Title: MAL8P1.12 (Uncharacterized protein MAL8P1.12) in Plasmodium falciparum

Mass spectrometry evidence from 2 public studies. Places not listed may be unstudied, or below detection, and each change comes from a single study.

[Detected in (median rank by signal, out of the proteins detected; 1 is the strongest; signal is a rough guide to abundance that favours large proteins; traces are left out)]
ookinetes [no. 810 of 1400 (1 study)]
cultured cells [no. 1400 of 4200 (1 study)]
gametocytes [no. 2400 of 4300 (1 study)]

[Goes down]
Plasmodium falciparum parasites in cultured human red blood cells, whole cell lysate; GID2 knockout vs wild type: 2.1× (n=5)
Plasmodium falciparum gametocytes in cultured human red blood cells; GD1 knockout vs wild type, day 5: 2.6× (n=5)
Plasmodium falciparum IGP2 gametocytes in cultured human red blood cells; DPL deletion vs wild type, day 6: 6.3× (n=4)
Plasmodium falciparum IGP2 gametocytes in cultured human red blood cells; DPL deletion vs wild type, day 9: 9.3× (n=4)
Plasmodium falciparum IGP2 gametocytes in cultured human red blood cells; DPL deletion vs wild type, day 12: 11× (n=4)